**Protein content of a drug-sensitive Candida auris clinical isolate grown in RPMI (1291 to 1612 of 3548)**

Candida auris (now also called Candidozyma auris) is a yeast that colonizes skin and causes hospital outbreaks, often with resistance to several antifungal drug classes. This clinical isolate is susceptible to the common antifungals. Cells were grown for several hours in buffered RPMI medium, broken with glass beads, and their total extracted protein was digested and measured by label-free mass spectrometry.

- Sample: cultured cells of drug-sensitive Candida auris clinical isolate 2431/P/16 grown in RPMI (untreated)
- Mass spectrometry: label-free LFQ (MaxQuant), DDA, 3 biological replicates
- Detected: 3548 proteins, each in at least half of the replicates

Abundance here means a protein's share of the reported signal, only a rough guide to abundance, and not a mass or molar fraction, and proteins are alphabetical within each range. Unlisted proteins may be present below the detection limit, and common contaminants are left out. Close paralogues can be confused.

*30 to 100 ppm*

| gene | protein name |
| --- | --- |
| ADK2 | GTP:AMP phosphotransferase, mitochondrial |
| B9J08_000006 | Uncharacterized protein |
| B9J08_000012 | Ribose-phosphate diphosphokinase |
| B9J08_000019 | Uncharacterized protein |
| B9J08_000024 | Rhodanese domain-containing protein |
| B9J08_000053 | Mitochondrial import receptor subunit |
| B9J08_000063 | Proteasome endopeptidase complex |
| B9J08_000077 | Protein MAK16 |
| B9J08_000088 | Prefoldin subunit 3 |
| B9J08_000095 | Zn(2)-C6 fungal-type domain-containing protein |
| B9J08_000127 | NADPH:adrenodoxin oxidoreductase, mitochondrial |
| B9J08_000134 | Peroxin/Ferlin domain-containing protein |
| B9J08_000154 | COX assembly mitochondrial protein |
| B9J08_000181 | Cell morphogenesis protein PAG1 |
| B9J08_000184 | Protein BZZ1 |
| B9J08_000188 | Pre-mRNA-splicing factor ATP-dependent RNA helicase PRP43 |
| B9J08_000189 | ABC1 atypical kinase-like domain-containing protein |
| B9J08_000216 | M20_dimer domain-containing protein |
| B9J08_000222 | CDP-diacylglycerol--glycerol-3-phosphate 3-phosphatidyltransferase |
| B9J08_000233 | Large ribosomal subunit protein uL30-like ferredoxin-like fold domain-containing protein |
| B9J08_000238 | Uncharacterized protein |
| B9J08_000262 | Vacuolar calcium ion transporter |
| B9J08_000271 | Cytochrome b mRNA-processing protein 4 |
| B9J08_000279 | ER membrane protein complex subunit 4 |
| B9J08_000281 | WD_REPEATS_REGION domain-containing protein |
| B9J08_000286 | CBF domain-containing protein |
| B9J08_000293 | Large ribosomal subunit protein mL40 |
| B9J08_000296 | Exocyst complex component SEC15 |
| B9J08_000302 | Signal recognition particle subunit SRP14 |
| B9J08_000307 | protein-tyrosine-phosphatase |
| B9J08_000345 | 5-deoxynucleotidase |
| B9J08_000353 | Protein DOM34 homolog |
| B9J08_000370 | D-arabinitol 2-dehydrogenase [ribulose-forming] |
| B9J08_000414 | Zn(2)-C6 fungal-type domain-containing protein |
| B9J08_000425 | Mitochondrial 15S rRNA processing factor CCM1 |
| B9J08_000449 | Amino acid permease/ SLC12A domain-containing protein |
| B9J08_000473 | TRP_N domain-containing protein |
| B9J08_000474 | Uncharacterized protein |
| B9J08_000542 | protein-tyrosine-phosphatase |
| B9J08_000569 | 54S ribosomal protein L4, mitochondrial |
| B9J08_000572 | Sec39 domain-containing protein |
| B9J08_000591 | Integral membrane protein |
| B9J08_000626 | Uncharacterized protein |
| B9J08_000665 | Respiratory supercomplex factor 1, mitochondrial |
| B9J08_000685 | Uncharacterized protein |
| B9J08_000697 | 50S ribosomal protein L3 |
| B9J08_000703 | N-alpha-acetyltransferase 40 |
| B9J08_000714 | NUC173 domain-containing protein |
| B9J08_000773 | Protein transport protein sec16 |
| B9J08_000776 | AB hydrolase-1 domain-containing protein |
| B9J08_000799 | Uncharacterized protein |
| B9J08_000836 | Uncharacterized protein |
| B9J08_000868 | BRCT domain-containing protein |
| B9J08_000908 | Translation machinery-associated protein 20 |
| B9J08_000932 | Cell cycle control protein |
| B9J08_000934 | Nucleolar GTP-binding protein 2 |
| B9J08_000946 | Importin N-terminal domain-containing protein |
| B9J08_001024 | WD_REPEATS_REGION domain-containing protein |
| B9J08_001044 | Large ribosomal subunit protein uL23m |
| B9J08_001071 | Signal recognition particle subunit SRP72 |
| B9J08_001118 | Ribosomal protein L1 |
| B9J08_001128 | Large ribosomal subunit protein uL5 C-terminal domain-containing protein |
| B9J08_001142 | Uncharacterized protein |
| B9J08_001143 | Ferrochelatase |
| B9J08_001167 | Cytochrome b5 heme-binding domain-containing protein |
| B9J08_001193 | PINc domain-containing protein |
| B9J08_001224 | Flavodoxin-like domain-containing protein |
| B9J08_001240 | MICOS complex subunit |
| B9J08_001258 | Replication factor C subunit 4 |
| B9J08_001261 | CID domain-containing protein |
| B9J08_001272 | N-(5-phosphoribosyl)anthranilate isomerase |
| B9J08_001283 | RNA polymerase I associated factor, A49-like protein |
| B9J08_001346 | Leo1-like protein |
| B9J08_001351 | HIG1 domain-containing protein |
| B9J08_001411 | Glycosylphosphatidylinositol anchor biosynthesis protein 11 |
| B9J08_001423 | Hist_deacetyl domain-containing protein |
| B9J08_001452 | Alpha-MPP |
| B9J08_001473 | WD_REPEATS_REGION domain-containing protein |
| B9J08_001492 | TPR_REGION domain-containing protein |
| B9J08_001506 | Peptide hydrolase |
| B9J08_001547 | Uncharacterized protein |
| B9J08_001588 | Cytochrome P450 |
| B9J08_001633 | Gfo/Idh/MocA-like oxidoreductase N-terminal domain-containing protein |
| B9J08_001668 | Geranylgeranyl transferase type-2 subunit beta |
| B9J08_001672 | Amino acid permease/ SLC12A domain-containing protein |
| B9J08_001688 | Uncharacterized protein |
| B9J08_001702 | Aconitate hydratase, mitochondrial |
| B9J08_001712 | Uncharacterized protein |
| B9J08_001733 | 3-oxoacyl-[acyl-carrier-protein] reductase |
| B9J08_001741 | Acyl-coenzyme A oxidase |
| B9J08_001752 | M20_dimer domain-containing protein |
| B9J08_001756 | Homoaconitase, mitochondrial |
| B9J08_001769 | rRNA biogenesis protein RRP5 |
| B9J08_001804 | Uncharacterized protein |
| B9J08_001813 | Helicase |
| B9J08_001822 | Ribosomal protein S12 |
| B9J08_001847 | Cytochrome b5 heme-binding domain-containing protein |
| B9J08_001852 | Uncharacterized protein |
| B9J08_001857 | Exocyst complex component Sec8 |
| B9J08_001867 | Uncharacterized protein |
| B9J08_001890 | Serine/threonine-protein phosphatase |
| B9J08_001905 | AAA domain-containing protein |
| B9J08_001908 | Glycolipid 2-alpha-mannosyltransferase 2 |
| B9J08_001916 | Uncharacterized protein |
| B9J08_001930 | Alternative oxidase |
| B9J08_001939 | AAA+ ATPase domain-containing protein |
| B9J08_001956 | 2,4-dienoyl-CoA reductase [(3E)-enoyl-CoA-producing] |
| B9J08_002003 | EH domain-containing protein |
| B9J08_002005 | sphinganine-1-phosphate aldolase |
| B9J08_002035 | Uncharacterized protein |
| B9J08_002038 | Peptidylprolyl isomerase |
| B9J08_002094 | RRM domain-containing protein |
| B9J08_002102 | Aa_trans domain-containing protein |
| B9J08_002135 | WD_REPEATS_REGION domain-containing protein |
| B9J08_002172 | Alpha-ribazole phosphatase |
| B9J08_002199 | Uncharacterized protein |
| B9J08_002236 | tRNA pseudouridine(38-40) synthase |
| B9J08_002245 | PKS_ER domain-containing protein |
| B9J08_002274 | Major facilitator superfamily (MFS) profile domain-containing protein |
| B9J08_002336 | Tyrosine specific protein phosphatases domain-containing protein |
| B9J08_002353 | Uncharacterized protein |
| B9J08_002365 | Uncharacterized protein |
| B9J08_002379 | Chaperone protein DnaJ |
| B9J08_002398 | VHS domain-containing protein |
| B9J08_002425 | DUF202 domain-containing protein |
| B9J08_002467 | Importin N-terminal domain-containing protein |
| B9J08_002476 | Nitrogen regulatory protein DAL80 |
| B9J08_002485 | Uncharacterized protein |
| B9J08_002503 | Spindle assembly checkpoint component MAD1 |
| B9J08_002505 | WD_REPEATS_REGION domain-containing protein |
| B9J08_002528 | NADH dehydrogenase [ubiquinone] 1 beta subcomplex subunit 7 |
| B9J08_002532 | Enhancer of translation termination 1 |
| B9J08_002535 | Trafficking protein particle complex subunit BET3 |
| B9J08_002556 | IMS import disulfide relay-system CHCH-CHCH-like Cx9C domain-containing protein |
| B9J08_002595 | Uncharacterized protein |
| B9J08_002690 | D-ser_dehydrat domain-containing protein |
| B9J08_002701 | Tr-type G domain-containing protein |
| B9J08_002703 | catechol O-methyltransferase |
| B9J08_002724 | AAA domain-containing protein |
| B9J08_002733 | Succinate dehydrogenase assembly factor 3, mitochondrial |
| B9J08_002779 | Ribosomal protein L14 |
| B9J08_002794 | Replication protein A C-terminal domain-containing protein |
| B9J08_002831 | Uncharacterized protein |
| B9J08_002852 | Delta(24(24(1)))-sterol reductase |
| B9J08_002882 | Phosphatidylethanolamine-binding protein |
| B9J08_002909 | Vta1 C-terminal domain-containing protein |
| B9J08_002912 | HTH APSES-type domain-containing protein |
| B9J08_002973 | Uncharacterized protein |
| B9J08_002981 | U3 small nucleolar RNA-associated protein 11 |
| B9J08_002982 | Chromatin associated protein KTI12 |
| B9J08_002996 | Uncharacterized protein |
| B9J08_003008 | General negative regulator of transcription subunit 1 |
| B9J08_003011 | Uncharacterized protein |
| B9J08_003016 | Beta-mannosyltransferase |
| B9J08_003048 | Nuclear pore protein |
| B9J08_003085 | SEC14 homolog 3 |
| B9J08_003093 | AP complex subunit sigma |
| B9J08_003115 | Cyclin-dependent kinases regulatory subunit |
| B9J08_003121 | Inositol oxygenase |
| B9J08_003172 | Protein GCN20 |
| B9J08_003210 | PUM-HD domain-containing protein |
| B9J08_003234 | Cns1/TTC4 wheel domain-containing protein |
| B9J08_003242 | DNA-directed RNA polymerase |
| B9J08_003243 | Vacuolar-sorting protein SNF7 |
| B9J08_003257 | CDC73_C domain-containing protein |
| B9J08_003274 | Large ribosomal subunit protein uL4m |
| B9J08_003287 | Plus3 domain-containing protein |
| B9J08_003310 | SEC7 domain-containing protein |
| B9J08_003321 | Mitochondrial import inner membrane translocase subunit TIM16 |
| B9J08_003338 | AAA+ ATPase domain-containing protein |
| B9J08_003342 | AMMECR1 domain-containing protein |
| B9J08_003345 | Uncharacterized protein |
| B9J08_003347 | Mannosyl-oligosaccharide glucosidase |
| B9J08_003354 | Vacuolar protein sorting-associated protein |
| B9J08_003383 | Serine/threonine-protein phosphatase |
| B9J08_003425 | DNA-directed RNA polymerase RBP11-like dimerisation domain-containing protein |
| B9J08_003429 | Ribosome biogenesis regulatory protein |
| B9J08_003464 | Beta-lactamase-related domain-containing protein |
| B9J08_003467 | DNA helicase |
| B9J08_003486 | Lysophospholipase |
| B9J08_003523 | Signal peptidase complex subunit 2 |
| B9J08_003530 | Ribosomal protein uS17 |
| B9J08_003560 | S5 DRBM domain-containing protein |
| B9J08_003573 | Phosphoglucomutase |
| B9J08_003613 | Sorting nexin-3 |
| B9J08_003629 | Uncharacterized protein |
| B9J08_003655 | Ribosomal protein S8 |
| B9J08_003702 | Cysteine dioxygenase |
| B9J08_003711 | Mitochondrial homologous recombination protein 1 |
| B9J08_003721 | DUF1014-domain-containing protein |
| B9J08_003724 | Folylpolyglutamate synthase |
| B9J08_003728 | Gluconokinase |
| B9J08_003742 | Methylenetetrahydrofolate reductase |
| B9J08_003745 | Elongator complex protein 4 |
| B9J08_003768 | Methionine aminopeptidase |
| B9J08_003789 | HSM3_C domain-containing protein |
| B9J08_003799 | Exo-beta-1,3-glucanase |
| B9J08_003800 | Ubiquitinyl hydrolase 1 |
| B9J08_003806 | Phosducin domain-containing protein |
| B9J08_003811 | UBC core domain-containing protein |
| B9J08_003840 | Chorismate mutase |
| B9J08_003850 | Uncharacterized protein |
| B9J08_003852 | Mannan endo-1,6-alpha-mannosidase |
| B9J08_003854 | ENTH domain-containing protein |
| B9J08_003878 | Uncharacterized protein |
| B9J08_003887 | RNase_H2-Ydr279 domain-containing protein |
| B9J08_003906 | U3 small nucleolar ribonucleoprotein protein MPP10 |
| B9J08_003909 | Alpha/beta hydrolase fold-3 domain-containing protein |
| B9J08_003915 | Ribosomal RNA-processing protein 44 |
| B9J08_003924 | Ras-GAP domain-containing protein |
| B9J08_003935 | Small ribosomal subunit protein uS9m |
| B9J08_003945 | Protein BCP1 |
| B9J08_004001 | RRM domain-containing protein |
| B9J08_004003 | Thioredoxin domain-containing protein |
| B9J08_004006 | Ribosomal protein L2 |
| B9J08_004017 | 4HBT domain-containing protein |
| B9J08_004062 | Pyridoxamine 5'-phosphate oxidase N-terminal domain-containing protein |
| B9J08_004077 | Sm domain-containing protein |
| B9J08_004092 | Nup54 domain-containing protein |
| B9J08_004132 | Importin N-terminal domain-containing protein |
| B9J08_004138 | Uncharacterized protein |
| B9J08_004152 | Uncharacterized protein |
| B9J08_004153 | Adenylate kinase isoenzyme 6 homolog |
| B9J08_004226 | Mannosyltransferase |
| B9J08_004227 | Uncharacterized protein |
| B9J08_004238 | Ribosomal protein S2 |
| B9J08_004247 | Transcription initiation factor TFIID subunit 10 |
| B9J08_004289 | AMP deaminase |
| B9J08_004294 | SRP54 domain-containing protein |
| B9J08_004319 | Ribosome-interacting GTPase 2 |
| B9J08_004325 | DNA-directed RNA polymerase III subunit RPC9 |
| B9J08_004328 | Uncharacterized protein |
| B9J08_004343 | Vacuolar transporter chaperone complex subunit 4 |
| B9J08_004356 | Translation initiation factor eIF4e |
| B9J08_004361 | Protein disulfide-isomerase domain |
| B9J08_004371 | Charged multivesicular body protein 6 |
| B9J08_004374 | Nsp1_C domain-containing protein |
| B9J08_004378 | Uncharacterized protein |
| B9J08_004396 | Sod_Fe_C domain-containing protein |
| B9J08_004424 | Cargo-transport protein YPP1 |
| B9J08_004459 | Acetohydroxy-acid synthase small subunit |
| B9J08_004493 | Clu domain-containing protein |
| B9J08_004497 | NADH-cytochrome b5 reductase |
| B9J08_004504 | Elongation factor 3 |
| B9J08_004508 | Ubiquitin-conjugating enzyme E2 7 |
| B9J08_004512 | Thioredoxin domain-containing protein |
| B9J08_004571 | RFX-type winged-helix domain-containing protein |
| B9J08_004611 | Peptidase S59 domain-containing protein |
| B9J08_004612 | Enhancer of mRNA-decapping protein 3 |
| B9J08_004646 | Genetic interactor of prohibitin 7, mitochondrial |
| B9J08_004659 | Succinate-semialdehyde dehydrogenase |
| B9J08_004678 | Trafficking protein particle complex subunit 6B |
| B9J08_004683 | L51_S25_CI-B8 domain-containing protein |
| B9J08_004689 | Ribonucloprotein |
| B9J08_004738 | Uncharacterized protein |
| B9J08_004740 | RRM domain-containing protein |
| B9J08_004753 | NADH-ubiquinone oxidoreductase 19.3 kDa subunit, mitochondrial |
| B9J08_004762 | Rab proteins geranylgeranyltransferase component A |
| B9J08_004763 | Precorrin-2 dehydrogenase |
| B9J08_004767 | Uncharacterized protein |
| B9J08_004806 | PEP-CTERM system TPR-repeat lipoprotein |
| B9J08_004818 | PEP-CTERM system TPR-repeat lipoprotein |
| B9J08_004835 | Ribosomal protein L32 |
| B9J08_004847 | SPX domain-containing protein |
| B9J08_004869 | Exocyst complex protein EXO70 |
| B9J08_004872 | LYC1 C-terminal domain-containing protein |
| B9J08_004873 | Prefoldin subunit 4 |
| B9J08_004879 | MHD domain-containing protein |
| B9J08_004893 | MFS domain-containing protein |
| B9J08_004912 | Mitochondrial pyruvate carrier |
| B9J08_004950 | Serine/threonine-protein phosphatase |
| B9J08_004961 | Sensitive to high expression protein 9, mitochondrial |
| B9J08_004967 | 5-oxoprolinase |
| B9J08_004974 | Uncharacterized protein |
| B9J08_004975 | Methyltransf_11 domain-containing protein |
| B9J08_005000 | Nucleotide exchange factor SIL1 |
| B9J08_005036 | Uncharacterized protein |
| B9J08_005038 | DNA-directed RNA polymerase II subunit RPB3 |
| B9J08_005044 | AAA domain-containing protein |
| B9J08_005046 | MRP-L46 domain-containing protein |
| B9J08_005047 | Endoplasmic reticulum-Golgi intermediate compartment protein |
| B9J08_005067 | 5-hydroxyisourate hydrolase |
| B9J08_005071 | E3 ubiquitin-protein ligase |
| B9J08_005093 | Sulfhydryl oxidase |
| B9J08_005160 | Altered inheritance of mitochondria protein 18, mitochondrial |
| B9J08_005169 | J domain-containing protein |
| B9J08_005177 | Phosphoglycerate mutase-like protein |
| B9J08_005229 | Flavin mononucleotide kinase 1 |
| B9J08_005236 | Transcription initiation factor IIA subunit 2 |
| B9J08_005240 | RXT2_N domain-containing protein |
| B9J08_005244 | MHD domain-containing protein |
| B9J08_005249 | Non-specific serine/threonine protein kinase |
| B9J08_005278 | PKS_ER domain-containing protein |
| B9J08_005295 | CDP-diacylglycerol--serine O-phosphatidyltransferase |
| B9J08_005299 | Uncharacterized protein |
| B9J08_005325 | Ino eighty subunit 1 |
| B9J08_005328 | Glucosamine 6-phosphate N-acetyltransferase |
| B9J08_005329 | Enoyl reductase (ER) domain-containing protein |
| B9J08_005358 | H/ACA ribonucleoprotein complex non-core subunit NAF1 |
| B9J08_005365 | Ribosomal RNA small subunit methyltransferase B |
| B9J08_005383 | FMP27 GFWDK domain-containing protein |
| B9J08_005406 | Transcription-associated protein 1 |
| B9J08_005410 | Uncharacterized protein |
| B9J08_005413 | ethanolamine kinase |
| B9J08_005418 | Replication factor C subunit 2 |
| B9J08_005427 | Exportin-T |
| B9J08_005434 | Nucleolar pre-ribosomal-associated protein 1 C-terminal domain-containing protein |
| B9J08_005454 | Tyrosine-protein phosphatase OCA6 |
| B9J08_005457 | Uncharacterized protein |
| B9J08_005521 | RNB domain-containing protein |
| B9J08_005524 | Nup188_C domain-containing protein |
| B9J08_005526 | Sidoreflexin |
| B9J08_005580 | Methylmalonate-semialdehyde dehydrogenase (CoA acylating) |
| BNA5 | Kynureninase |
| GET1 | Golgi to ER traffic protein 1 |
| HAM1 | Inosine triphosphate pyrophosphatase |
| LSM3 | U6 snRNA-associated Sm-like protein LSm3 |
| PIM1 | Lon protease homolog, mitochondrial |
| PSD1 | Phosphatidylserine decarboxylase proenzyme 1, mitochondrial |
| PTR_B | Peptide transporter PTR_B |
| SEY1 | Protein SEY1 |
| YTM1 | Ribosome biogenesis protein YTM1 |